== Gallus gallus NP_001041541.2 (vimentin) ==

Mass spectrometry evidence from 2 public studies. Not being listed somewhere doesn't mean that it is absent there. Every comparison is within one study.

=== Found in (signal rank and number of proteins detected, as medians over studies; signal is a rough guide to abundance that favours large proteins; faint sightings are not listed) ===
- DF-1 cells (Gallus gallus with Infectious bursal disease virus) | no. 12 of 2900 (1 study)
- DF-1 cells | no. 21 of 2800 (1 study)
- egg tooth | no. 54 of 1400 (1 study)
- upper beak epithelium | no. 180 of 1500 (1 study)